# ATF7IP2 (Activating transcription factor 7-interacting protein 2) in Homo sapiens [Q5U623]

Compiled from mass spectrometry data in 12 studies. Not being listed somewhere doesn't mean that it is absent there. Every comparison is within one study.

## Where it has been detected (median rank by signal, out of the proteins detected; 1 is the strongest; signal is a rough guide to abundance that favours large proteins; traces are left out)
NBL-S cells | #920 of 3900 (1 study)
hCMEC/D3 cells | #1000 of 3200 (1 study)
NLF cells | #1200 of 3600 (1 study)
T-REx-293 cells | #4100 of 8900 (1 study)

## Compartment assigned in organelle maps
nucleus | NCI-H1975 cells, NCI-H2009 cells

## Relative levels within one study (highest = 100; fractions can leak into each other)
Kasumi-10 cells 100, Kasumi-9 cells 98, COG-LL-402h cells 97, RCH-ACV cells 92, down to MOLT-13 cells 16
NBL-S cells 100, NLF cells 83, SH-SY5Y cells 44

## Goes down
H9 human embryonic stem cells differentiating into induced neurons by NGN2 induction; day 1 vs day 0 of neuronal differentiation: 1.5x (n=2)
H9 human embryonic stem cells differentiating into induced neurons by NGN2 induction; day 2 vs day 0 of neuronal differentiation: 1.6x (n=2)
H9 human embryonic stem cells differentiating into induced neurons by NGN2 induction; day 4 vs day 0 of neuronal differentiation: 2.2x (n=2)
H9 human embryonic stem cells differentiating into induced neurons by NGN2 induction; day 6 vs day 0 of neuronal differentiation: 2x (n=2); this study has 3 more such comparisons
human induced pluripotent stem cells differentiated into keratinocytes in culture; day 17 of differentiation vs day 0: 1.8x (n=5)
human induced pluripotent stem cells differentiated into keratinocytes in culture; passage 0 vs day 17 of differentiation: 1.5x (n=5)

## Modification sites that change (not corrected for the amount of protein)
S125 phosphorylation (Q5U623): human PANC-1 pancreatic carcinoma cells; vvDD-IL2 vaccinia virus infection vs mock: 1.6x lower (n=4)
S125 phosphorylation (Q5U623): human pluripotent stem cells differentiating into cerebral organoids; 8 days vs 0 min of differentiation: 1.3x lower (n=4)
S125 phosphorylation (Q5U623): human SW837 colorectal cancer cells; MRTX1257 (24 h) vs DMSO: 1.6x higher (n=4)
S141 phosphorylation (Q5U623): human HepG2 cells; 10% serum (10 min) vs untreated: 8.1x higher (n=4)
S416 phosphorylation (Q5U623): human BL-2 Burkitt lymphoma cells; 30 min anti-IgM stimulation vs unstimulated, both with DMSO solvent: 2.4x higher (n=2)
S521 phosphorylation (Q5U623): human BL-2 Burkitt lymphoma cells; 30 min anti-IgM stimulation vs unstimulated, both with DMSO solvent: 1.9x higher (n=2)